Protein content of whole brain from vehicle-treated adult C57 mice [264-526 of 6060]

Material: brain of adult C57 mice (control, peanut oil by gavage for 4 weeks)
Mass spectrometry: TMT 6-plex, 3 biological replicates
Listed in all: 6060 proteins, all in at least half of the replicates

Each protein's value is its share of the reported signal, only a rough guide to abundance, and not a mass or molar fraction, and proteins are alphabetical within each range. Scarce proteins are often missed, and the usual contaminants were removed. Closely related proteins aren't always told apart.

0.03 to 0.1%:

| gene | description |
| --- | --- |
| Aak1 | AP2-associated protein kinase 1 |
| Abat | 4-aminobutyrate aminotransferase, mitochondrial |
| Acat1 | Acetyl-CoA acetyltransferase, mitochondrial |
| Acot7 | Cytosolic acyl coenzyme A thioester hydrolase |
| Acsbg1 | Long-chain-fatty-acid--CoA ligase ACSBG1 |
| Acsl6 | Long-chain-fatty-acid--CoA ligase 6 |
| Actn2 | Alpha-actinin-2 |
| Actn4 | Alpha-actinin-4 |
| Actr1b | Beta-centractin |
| Adam22 | Disintegrin and metalloproteinase domain-containing protein 22 |
| Add2 | Beta-adducin |
| Add3 | Gamma-adducin |
| Afdn | Afadin |
| Aifm1 | Apoptosis-inducing factor 1, mitochondrial |
| Akap12 | A-kinase anchor protein 12 |
| Akap5 | A-kinase anchor protein 5 |
| Akr1a1 | Aldo-keto reductase family 1 member A1 |
| Aldh6a1 | Methylmalonate-semialdehyde/malonate-semialdehyde dehydrogenase [acylating], mitochondrial |
| Aldh7a1 | Alpha-aminoadipic semialdehyde dehydrogenase |
| Aldoc | Fructose-bisphosphate aldolase C |
| Amph | Amphiphysin |
| Ap3d1 | AP-3 complex subunit delta-1 |
| Arfgap1 | ADP-ribosylation factor GTPase-activating protein 1 |
| Arpc1a | Actin-related protein 2/3 complex subunit 1A |
| Arpc2 | Actin-related protein 2/3 complex subunit 2 |
| Atad3a | ATPase family AAA domain-containing protein 3A |
| Atl1 | Atlastin-1 |
| Atp1b1 | Sodium/potassium-transporting ATPase subunit beta-1 |
| Atp5f1c | ATP synthase F(1) complex subunit gamma, mitochondrial |
| Atp5pb | ATP synthase peripheral stalk subunit b, mitochondrial |
| Atp5pd | ATP synthase peripheral stalk subunit d, mitochondrial |
| Atp6v0d1 | V-type proton ATPase subunit d 1 |
| Atp6v1f | V-type proton ATPase subunit F |
| Baiap2 | BAR/IMD domain-containing adapter protein 2 |
| Bcan | Brevican core protein |
| Bin1 | Myc box-dependent-interacting protein 1 |
| C3 | Complement C3 |
| Ca2 | Carbonic anhydrase 2 |
| Calb1 | Calbindin |
| Calb2 | Calretinin |
| Calr | Calreticulin |
| Camkv | CaM kinase-like vesicle-associated protein |
| Cap1 | Adenylyl cyclase-associated protein 1 |
| Cap2 | Adenylyl cyclase-associated protein 2 |
| Cask | Peripheral plasma membrane protein CASK |
| Caskin1 | Caskin-1 |
| Cbr1 | Carbonyl reductase [NADPH] 1 |
| Cct4 | T-complex protein 1 subunit delta |
| Cct5 | T-complex protein 1 subunit epsilon |
| Cct7 | T-complex protein 1 subunit eta |
| Cdc42bpb | Serine/threonine-protein kinase MRCK beta |
| Cep170 | Centrosomal protein of 170 kDa |
| Cep170b | Centrosomal protein of 170 kDa protein B |
| Ckmt1 | Creatine kinase U-type, mitochondrial |
| Clta | Clathrin light chain A |
| Cntnap1 | Contactin-associated protein 1 |
| Coro1a | Coronin-1A |
| Cox4i1 | Cytochrome c oxidase subunit 4 isoform 1, mitochondrial |
| Cplx2 | Complexin-2 |
| Cpne6 | Copine-6 |
| Crocc | Rootletin |
| Csde1 | Cold shock domain-containing protein E1 |
| Cse1l | Exportin-2 |
| Ctnnb1 | Catenin beta-1 |
| Ctnnd2 | Catenin delta-2 |
| Cul3 | Cullin-3 |
| Dars1 | Aspartate--tRNA ligase, cytoplasmic |
| Dctn2 | Dynactin subunit 2 |
| Ddb1 | DNA damage-binding protein 1 |
| Ddx3x/D1Pas1 | ATP-dependent RNA helicase DDX3X |
| Ddx5 | Probable ATP-dependent RNA helicase DDX5 |
| Dhx9 | ATP-dependent RNA helicase A |
| Dlat | Dihydrolipoyllysine-residue acetyltransferase component of pyruvate dehydrogenase complex, mitochondrial |
| Dlg3 | Disks large homolog 3 |
| Dlg4 | Disks large homolog 4 |
| Dnajc6 | Auxilin |
| Dpp10 | Inactive dipeptidyl peptidase 10 |
| Dpp3 | Dipeptidyl peptidase 3 |
| Dpysl3 | Dihydropyrimidinase-related protein 3 |
| Dpysl4 | Dihydropyrimidinase-related protein 4 |
| Dync1i1 | Cytoplasmic dynein 1 intermediate chain 1 |
| Echs1 | Enoyl-CoA hydratase, mitochondrial |
| Eef1a1 | Elongation factor 1-alpha 1 |
| Efhd2 | EF-hand domain-containing protein D2 |
| Ehd3 | EH domain-containing protein 3 |
| Eif3a | Eukaryotic translation initiation factor 3 subunit A |
| Eif4a1 | Eukaryotic initiation factor 4A-I |
| Eif4g1 | Eukaryotic translation initiation factor 4 gamma 1 |
| Eps15l1 | Epidermal growth factor receptor substrate 15-like 1 |
| Etfa | Electron transfer flavoprotein subunit alpha, mitochondrial |
| Ezr | Ezrin |
| Flna | Filamin-A |
| Fscn1 | Fascin |
| Gad1 | Glutamate decarboxylase 1 |
| Gad2 | Glutamate decarboxylase 2 |
| Ganab | Neutral alpha-glucosidase AB |
| Gars1 | Glycine--tRNA ligase |
| Gls | Glutaminase kidney isoform, mitochondrial |
| Gnai1 | Guanine nucleotide-binding protein G(i) subunit alpha-1 |
| Gnb2 | Guanine nucleotide-binding protein G(I)/G(S)/G(T) subunit beta-2 |
| Gpd1 | Glycerol-3-phosphate dehydrogenase [NAD(+)], cytoplasmic |
| Gphn | Gephyrin |
| Gripap1 | GRIP1-associated protein 1 |
| Grm5 | Metabotropic glutamate receptor 5 |
| Gstm5 | Glutathione S-transferase Mu 5 |
| H4c1 | Histone H4 |
| Hadha | Trifunctional enzyme subunit alpha, mitochondrial |
| Hadhb | Trifunctional enzyme subunit beta, mitochondrial |
| Hip1r | Huntingtin-interacting protein 1-related protein |
| Hnrnpa0 | Heterogeneous nuclear ribonucleoprotein A0 |
| Hnrnpa1 | Heterogeneous nuclear ribonucleoprotein A1 |
| Hnrnpa2b1 | Heterogeneous nuclear ribonucleoproteins A2/B1 |
| Hnrnpa3 | Heterogeneous nuclear ribonucleoprotein A3 |
| Hnrnpd | Heterogeneous nuclear ribonucleoprotein D0 |
| Hnrnpk | Heterogeneous nuclear ribonucleoprotein K |
| Hnrnpl | Heterogeneous nuclear ribonucleoprotein L |
| Hnrnpm | Heterogeneous nuclear ribonucleoprotein M |
| Hnrnpul2 | Heterogeneous nuclear ribonucleoprotein U-like protein 2 |
| Hpcal4 | Hippocalcin-like protein 4 |
| Hspa2 | Heat shock-related 70 kDa protein 2 |
| Htt | Huntingtin |
| Huwe1 | E3 ubiquitin-protein ligase HUWE1 |
| Iqsec1 | IQ motif and SEC7 domain-containing protein 1 |
| Itsn1 | Intersectin-1 |
| Khsrp | Far upstream element-binding protein 2 |
| Kif2a | Kinesin-like protein KIF2A |
| Kif5b | Kinesin-1 heavy chain |
| Klc1 | Kinesin light chain 1 |
| L1cam | Neural cell adhesion molecule L1 |
| Lamc1 | Laminin subunit gamma-1 |
| Lasp1 | LIM and SH3 domain protein 1 |
| Ldha | L-lactate dehydrogenase A chain |
| Ldhb | L-lactate dehydrogenase B chain |
| Letm1 | Mitochondrial proton/calcium exchanger protein |
| Lmnb2 | Lamin-B2 |
| Lonp1 | Lon protease homolog, mitochondrial |
| Lrrc7 | Leucine-rich repeat-containing protein 7 |
| Lsamp | Limbic system-associated membrane protein |
| Lta4h | Leukotriene A-4 hydrolase |
| Madd | MAP kinase-activating death domain protein |
| Mfn2 | Mitofusin-2 |
| Mical3 | [F-actin]-monooxygenase MICAL3 |
| Mink1 | Misshapen-like kinase 1 |
| Mpp2 | MAGUK p55 subfamily member 2 |
| Msn | Moesin |
| Mtcl3 | Microtubule cross-linking factor 3 |
| Mthfd1l | Monofunctional C1-tetrahydrofolate synthase, mitochondrial |
| Mtor | Serine/threonine-protein kinase mTOR |
| Napb | Beta-soluble NSF attachment protein |
| Ndrg2 | Protein NDRG2 |
| Ndufa10 | NADH dehydrogenase [ubiquinone] 1 alpha subcomplex subunit 10, mitochondrial |
| Ndufb10 | NADH dehydrogenase [ubiquinone] 1 beta subcomplex subunit 10 |
| Ndufs2 | NADH dehydrogenase [ubiquinone] iron-sulfur protein 2, mitochondrial |
| Ndufs3 | NADH dehydrogenase [ubiquinone] iron-sulfur protein 3, mitochondrial |
| Ndufv1 | NADH dehydrogenase [ubiquinone] flavoprotein 1, mitochondrial |
| Npm1 | Nucleophosmin |
| Nptn | Neuroplastin |
| Nrcam | Neuronal cell adhesion molecule |
| Nudc | Nuclear migration protein nudC |
| Numa1 | Nuclear mitotic apparatus protein 1 |
| Otub1 | Ubiquitin thioesterase OTUB1 |
| Pabpc1 | Polyadenylate-binding protein 1 |
| Park7 | Parkinson disease protein 7 homolog |
| Pcca | Propionyl-CoA carboxylase alpha chain, mitochondrial |
| Pdcd6ip | Programmed cell death 6-interacting protein |
| Pde2a | cGMP-dependent 3',5'-cyclic phosphodiesterase |
| Pdhb | Pyruvate dehydrogenase E1 component subunit beta, mitochondrial |
| Pgam1 | Phosphoglycerate mutase 1 |
| Pgm1 | Phosphoglucomutase-1 |
| Pgm2l1 | Glucose 1,6-bisphosphate synthase |
| Phb2 | Prohibitin-2 |
| Phgdh | D-3-phosphoglycerate dehydrogenase |
| Phyhipl | Phytanoyl-CoA hydroxylase-interacting protein-like |
| Pip5k1c | Phosphatidylinositol 4-phosphate 5-kinase type-1 gamma |
| Pls3 | Plastin-3 |
| Ppfia2 | Liprin-alpha-2 |
| Ppp1r12a | Protein phosphatase 1 regulatory subunit 12A |
| Ppp1r7 | Protein phosphatase 1 regulatory subunit 7 |
| Ppp1r9b | Neurabin-2 |
| Ppp2ca | Serine/threonine-protein phosphatase 2A catalytic subunit alpha isoform |
| Ppp5c | Serine/threonine-protein phosphatase 5 |
| Prep | Prolyl endopeptidase |
| Prkacb | cAMP-dependent protein kinase catalytic subunit beta |
| Prkcb | Protein kinase C beta type |
| Prkce | Protein kinase C epsilon type |
| Prpf8 | Pre-mRNA-processing-splicing factor 8 |
| Psmc1 | 26S proteasome regulatory subunit 4 |
| Psmc2 | 26S proteasome regulatory subunit 7 |
| Psmc3 | 26S proteasome regulatory subunit 6A |
| Psmd3 | 26S proteasome non-ATPase regulatory subunit 3 |
| Ptpn11 | Tyrosine-protein phosphatase non-receptor type 11 |
| Ptprd | Receptor-type tyrosine-protein phosphatase delta |
| Ptprz1 | Receptor-type tyrosine-protein phosphatase zeta |
| Pura | Transcriptional activator protein Pur-alpha |
| Pygm | Glycogen phosphorylase, muscle form |
| Rab1a | Ras-related protein Rab-1A |
| Rab3c | Ras-related protein Rab-3C |
| Rab6a | Ras-related protein Rab-6A |
| Rabep1 | Rab GTPase-binding effector protein 1 |
| Rapgef2 | Rap guanine nucleotide exchange factor 2 |
| Rasal1 | RasGAP-activating-like protein 1 |
| Rph3a | Rabphilin-3A |
| Rps3 | Small ribosomal subunit protein uS3 |
| Rrbp1 | Ribosome-binding protein 1 |
| Rufy3 | Protein RUFY3 |
| Scn2a | Sodium channel protein type 2 subunit alpha |
| Sdha | Succinate dehydrogenase [ubiquinone] flavoprotein subunit, mitochondrial |
| Sdhb | Succinate dehydrogenase [ubiquinone] iron-sulfur subunit, mitochondrial |
| Septin11 | Septin-11 |
| Septin3 | Neuronal-specific septin-3 |
| Septin5 | Septin-5 |
| Shank1 | SH3 and multiple ankyrin repeat domains protein 1 |
| Shank3 | SH3 and multiple ankyrin repeat domains protein 3 |
| Sipa1l1 | Signal-induced proliferation-associated 1-like protein 1 |
| Sirpa | Tyrosine-protein phosphatase non-receptor type substrate 1 |
| Slc12a5 | Solute carrier family 12 member 5 |
| Slc1a2 | Excitatory amino acid transporter 2 |
| Slc25a11 | Mitochondrial 2-oxoglutarate/malate carrier protein |
| Slc25a22 | Mitochondrial glutamate carrier 1 |
| Slc25a3 | Solute carrier family 25 member 3 |
| Slc25a5 | ADP/ATP translocase 2 |
| Slc3a2 | Amino acid transporter heavy chain SLC3A2 |
| Slc4a10 | Sodium-driven chloride bicarbonate exchanger |
| Slc4a4 | Electrogenic sodium bicarbonate cotransporter 1 |
| Slk | STE20-like serine/threonine-protein kinase |
| Snap25 | Synaptosomal-associated protein 25 |
| Snap91 | Clathrin coat assembly protein AP180 |
| Snca | Alpha-synuclein |
| Sncg | Gamma-synuclein |
| Spag9 | C-Jun-amino-terminal kinase-interacting protein 4 |
| Stx1a | Syntaxin-1A |
| Stxbp5l | Syntaxin-binding protein 5-like |
| Sv2a | Synaptic vesicle glycoprotein 2A |
| Sv2b | Synaptic vesicle glycoprotein 2B |
| Synpo | Synaptopodin |
| Tagln3 | Transgelin-3 |
| Taldo1 | Transaldolase |
| Tceal5 | Transcription elongation factor A protein-like 5 |
| Tcp1 | T-complex protein 1 subunit alpha |
| Thop1 | Thimet oligopeptidase |
| Timm10 | Mitochondrial import inner membrane translocase subunit Tim10 |
| Tkt | Transketolase |
| Tmod2 | Tropomodulin-2 |
| Tpp2 | Tripeptidyl-peptidase 2 |
| Tppp | Tubulin polymerization-promoting protein |
| Ttc7b | Tetratricopeptide repeat protein 7B |
| Tubb4b | Tubulin beta-4B chain |
| Ube2o | (E3-independent) E2 ubiquitin-conjugating enzyme UBE2O |
| Uchl1 | Ubiquitin carboxyl-terminal hydrolase isozyme L1 |
| Unc13a | Protein unc-13 homolog A |
| Uqcrc1 | Cytochrome b-c1 complex subunit 1, mitochondrial |
| Uso1 | General vesicular transport factor p115 |
| Vat1l | Synaptic vesicle membrane protein VAT-1 homolog-like |
| Vdac1 | Non-selective voltage-gated ion channel VDAC1 |
| Vdac2 | Non-selective voltage-gated ion channel VDAC2 |
| Vps13c | Intermembrane lipid transfer protein VPS13C |
| Vps35 | Vacuolar protein sorting-associated protein 35 |
| Wars1 | Tryptophan--tRNA ligase, cytoplasmic |
| Wdr7 | WD repeat-containing protein 7 |
| Yars1 | Tyrosine--tRNA ligase, cytoplasmic |
| Ywhag | 14-3-3 protein gamma |
| Ywhah | 14-3-3 protein eta |
| Ywhaq | 14-3-3 protein theta |